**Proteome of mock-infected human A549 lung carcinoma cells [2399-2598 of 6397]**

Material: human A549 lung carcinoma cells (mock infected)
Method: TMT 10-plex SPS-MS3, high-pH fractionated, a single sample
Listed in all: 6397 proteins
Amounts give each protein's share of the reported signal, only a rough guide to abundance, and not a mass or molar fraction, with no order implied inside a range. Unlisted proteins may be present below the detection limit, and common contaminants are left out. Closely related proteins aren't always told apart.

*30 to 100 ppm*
ACADSB (Short/branched chain specific acyl-CoA dehydrogenase, mitochondrial)
ACAP2 (Arf-GAP with coiled-coil, ANK repeat and PH domain-containing protein 2)
ACOT13 (Acyl-coenzyme A thioesterase 13)
ACSL1 (Long-chain-fatty-acid--CoA ligase 1)
ADPGK (ADP-dependent glucokinase)
AFF4 (AF4/FMR2 family member 4)
AIDA (Axin interactor, dorsalization-associated protein)
ARID2 (AT-rich interactive domain-containing protein 2)
ARK2N (Protein ARK2N)
ARMC1 (Armadillo repeat-containing protein 1)
ASPSCR1 (Tether containing UBX domain for GLUT4)
AUP1 (Lipid droplet-regulating VLDL assembly factor AUP1)
BAG5 (BAG family molecular chaperone regulator 5)
BCAT2 (Branched-chain-amino-acid aminotransferase, mitochondrial)
BCL9L (B-cell CLL/lymphoma 9-like protein)
BLMH (Bleomycin hydrolase)
BROX (BRO1 domain-containing protein BROX)
CAPG (Macrophage-capping protein)
CARHSP1 (Calcium-regulated heat-stable protein 1)
CCZ1 (Vacuolar fusion protein CCZ1 homolog)
CD38 (ADP-ribosyl cyclase/cyclic ADP-ribose hydrolase 1)
CETN2 (Centrin-2)
CFAP20 (Cilia- and flagella-associated protein 20)
CFDP1 (Craniofacial development protein 1)
CHCHD4 (Mitochondrial intermembrane space import and assembly protein 40)
CHMP1A (Charged multivesicular body protein 1a)
CMIP (C-Maf-inducing protein)
CNNM3 (Metal transporter CNNM3)
CNOT3 (CCR4-NOT transcription complex subunit 3)
COASY (Bifunctional coenzyme A synthase)
COG5 (Conserved oligomeric Golgi complex subunit 5)
COG7 (Conserved oligomeric Golgi complex subunit 7)
CORO1B (Coronin-1B)
COX6B1 (Cytochrome c oxidase subunit 6B1)
CREBBP (CREB-binding protein)
CYP51A1 (Lanosterol 14-alpha demethylase)
DAZAP1 (DAZ-associated protein 1)
DCPS (m7GpppX diphosphatase)
DCTN4 (Dynactin subunit 4)
DDI2 (Protein DDI1 homolog 2)
DDX28 (Probable ATP-dependent RNA helicase DDX28)
DDX55 (ATP-dependent RNA helicase DDX55)
DNAJA3 (DnaJ homolog subfamily A member 3, mitochondrial)
DOCK10 (Dedicator of cytokinesis protein 10)
EIF4E2 (Eukaryotic translation initiation factor 4E type 2)
ELMOD2 (ELMO domain-containing protein 2)
EMC7 (Endoplasmic reticulum membrane protein complex subunit 7)
ENOPH1 (Enolase-phosphatase E1)
ERCC4 (DNA repair endonuclease XPF)
ERI3 (ERI1 exoribonuclease 3)
FAHD1 (Oxaloacetate tautomerase FAHD1, mitochondrial)
FBXL18 (F-box/LRR-repeat protein 18)
FDFT1 (Squalene synthase)
FIBP (Acidic fibroblast growth factor intracellular-binding protein)
FKBP1A (Peptidyl-prolyl cis-trans isomerase FKBP1A)
FLAD1 (FAD synthase)
FNBP1L (Formin-binding protein 1-like)
GALM (Galactose mutarotase)
GATAD2B (Transcriptional repressor p66-beta)
GBA1 (Lysosomal acid glucosylceramidase)
GET4 (Golgi to ER traffic protein 4 homolog)
GFUS (GDP-L-fucose synthase)
GINS2 (DNA replication complex GINS protein PSF2)
GINS4 (DNA replication complex GINS protein SLD5)
GIT1 (ARF GTPase-activating protein GIT1)
GLB1 (Beta-galactosidase)
GNA11 (Guanine nucleotide-binding protein subunit alpha-11)
GNB1 (Guanine nucleotide-binding protein G(I)/G(S)/G(T) subunit beta-1)
GPCPD1 (Glycerophosphocholine phosphodiesterase GPCPD1)
GPX2 (Glutathione peroxidase 2)
GPX8 (Probable glutathione peroxidase 8)
GRK2 (Beta-adrenergic receptor kinase 1)
GSK3B (Glycogen synthase kinase-3 beta)
GTF2E1 (General transcription factor IIE subunit 1)
GTF3C2 (General transcription factor 3C polypeptide 2)
H1-0 (Histone H1.0)
H1-10 (Histone H1.10)
HDDC2 (5'-deoxynucleotidase HDDC2)
HDGFL2 (Hepatoma-derived growth factor-related protein 2)
HLA-C (HLA class I histocompatibility antigen, C alpha chain)
HPCAL1 (Hippocalcin-like protein 1)
HPF1 (Histone PARylation factor 1)
HYPK (Huntingtin-interacting protein K)
IAH1 (Isoamyl acetate-hydrolyzing esterase 1 homolog)
IFT27 (Intraflagellar transport protein 27 homolog)
IGSF3 (Immunoglobulin superfamily member 3)
INPP1 (Inositol polyphosphate 1-phosphatase)
INTS7 (Integrator complex subunit 7)
IRF2BPL (Probable E3 ubiquitin-protein ligase IRF2BPL)
ITGA2 (Integrin alpha-2)
ITSN1 (Intersectin-1)
KANK2 (KN motif and ankyrin repeat domain-containing protein 2)
KIF20A (Kinesin-like protein KIF20A)
KPNA3 (Importin subunit alpha-4)
LENG8 (Leukocyte receptor cluster member 8)
LSM12 (Protein LSM12)
LSM14A (Protein LSM14 homolog A)
LYPLA1 (Acyl-protein thioesterase 1)
MAP3K20 (Mitogen-activated protein kinase kinase kinase 20)
MAP7D1 (MAP7 domain-containing protein 1)
MAPK9 (Mitogen-activated protein kinase 9)
MBD2 (Methyl-CpG-binding domain protein 2)
MEPCE (7SK snRNA methylphosphate capping enzyme)
METTL13 (eEF1A lysine and N-terminal methyltransferase)
MGME1 (Mitochondrial genome maintenance exonuclease 1)
MKLN1 (Muskelin)
MKRN2 (E3 ubiquitin-protein ligase makorin-2)
MPZL1 (Myelin protein zero-like protein 1)
MYCBP2 (E3 ubiquitin-protein ligase MYCBP2)
NARS2 (Asparaginyl-tRNA synthetase)
NCOA3 (Nuclear receptor coactivator 3)
NDC1 (Nucleoporin NDC1)
NDUFA13 (NADH dehydrogenase [ubiquinone] 1 alpha subcomplex subunit 13)
NDUFS6 (NADH dehydrogenase [ubiquinone] iron-sulfur protein 6, mitochondrial)
NEDD1 (Protein NEDD1)
NF1 (Neurofibromin)
NFS1 (Cysteine desulfurase)
NIPSNAP2 (Protein NipSnap homolog 2)
NOL10 (Nucleolar protein 10)
NOP53 (Ribosome biogenesis protein NOP53)
NSRP1 (Nuclear speckle splicing regulatory protein 1)
NUDCD3 (NudC domain-containing protein 3)
NUMBL (Numb-like protein)
OSBPL3 (Oxysterol-binding protein-related protein 3)
PALS1 (Protein PALS1)
PARG (Poly(ADP-ribose) glycohydrolase)
PCID2 (PCI domain-containing protein 2)
PDHX (Pyruvate dehydrogenase protein X component, mitochondrial)
PDPK1 (3-phosphoinositide-dependent protein kinase 1)
PDPR (Pyruvate dehydrogenase phosphatase regulatory subunit, mitochondrial)
PIK3R4 (Phosphoinositide 3-kinase regulatory subunit 4)
PKN1 (Serine/threonine-protein kinase N1)
PLCH1 (1-phosphatidylinositol 4,5-bisphosphate phosphodiesterase eta-1)
PNKP (Bifunctional polynucleotide phosphatase/kinase)
POLR1C (DNA-directed RNA polymerases I and III subunit RPAC1)
POLR2C (DNA-directed RNA polymerase II subunit RPB3)
PPCS (Phosphopantothenate--cysteine ligase)
PPIF (Peptidyl-prolyl cis-trans isomerase F, mitochondrial)
PPIL4 (Peptidyl-prolyl cis-trans isomerase-like 4)
PPP1R12C (Protein phosphatase 1 regulatory subunit 12C)
PPP1R7 (Protein phosphatase 1 regulatory subunit 7)
PPP2R5C (Serine/threonine-protein phosphatase 2A 56 kDa regulatory subunit gamma isoform)
PREB (Guanine nucleotide-exchange factor SEC12)
PRR12 (Proline-rich protein 12)
PRRC1 (Protein PRRC1)
PSME3IP1 (PSME3-interacting protein)
PTRHD1 (Putative peptidyl-tRNA hydrolase PTRHD1)
PYM1 (Partner of Y14 and mago)
RAB35 (Ras-related protein Rab-35)
RABEP2 (Rab GTPase-binding effector protein 2)
RASA1 (Ras GTPase-activating protein 1)
RBM15 (RNA-binding protein 15)
RBM42 (RNA-binding protein 42)
REPS1 (RalBP1-associated Eps domain-containing protein 1)
RGS10 (Regulator of G-protein signaling 10)
RIOX2 (Ribosomal oxygenase 2)
RIPK2 (Receptor-interacting serine/threonine-protein kinase 2)
RNPS1 (RNA-binding protein with serine-rich domain 1)
RPF2 (Ribosome production factor 2 homolog)
RPP38 (Ribonuclease P protein subunit p38)
RPP40 (Ribonuclease P protein subunit p40)
RPS29 (Small ribosomal subunit protein uS14)
RUSF1 (RUS family member 1)
S100P (Protein S100-P)
SEL1L (Protein sel-1 homolog 1)
SETD7 (Histone-lysine N-methyltransferase SETD7)
SH3BP4 (SH3 domain-binding protein 4)
SHCBP1 (SHC SH2 domain-binding protein 1)
SLC16A1 (Monocarboxylate transporter 1)
SLC25A10 (Mitochondrial dicarboxylate carrier)
SLC30A1 (Proton-coupled zinc antiporter SLC30A1)
SNX27 (Sorting nexin-27)
SNX9 (Sorting nexin-9)
SPC25 (Kinetochore protein Spc25)
SPG7 (Mitochondrial inner membrane m-AAA protease component paraplegin)
STRN3 (Striatin-3)
TAOK3 (Serine/threonine-protein kinase TAO3)
TAP1 (Antigen peptide transporter 1)
TAX1BP1 (Tax1-binding protein 1)
TBC1D13 (TBC1 domain family member 13)
TFPI2 (Tissue factor pathway inhibitor 2)
THSD4 (Thrombospondin type-1 domain-containing protein 4)
TIAL1 (Nucleolysin TIAR)
TMEM97 (Sigma intracellular receptor 2)
TOLLIP (Toll-interacting protein)
TRIM32 (E3 ubiquitin-protein ligase TRIM32)
TST (Thiosulfate sulfurtransferase)
TTK (Dual specificity protein kinase TTK)
UBA5 (Ubiquitin-like modifier-activating enzyme 5)
UBR3 (E3 ubiquitin-protein ligase UBR3)
URI1 (Unconventional prefoldin RPB5 interactor 1)
USP4 (Ubiquitin carboxyl-terminal hydrolase 4)
VPS16 (Vacuolar protein sorting-associated protein 16 homolog)
VPS50 (Syndetin)
VTA1 (Vacuolar protein sorting-associated protein VTA1 homolog)
WASHC1 (WASH complex subunit 1)
WDR82 (WD repeat-containing protein 82)
WFS1 (Wolframin)
ZC3H7B (Zinc finger CCCH domain-containing protein 7B)
ZNF622 (Cytoplasmic 60S subunit biogenesis factor ZNF622)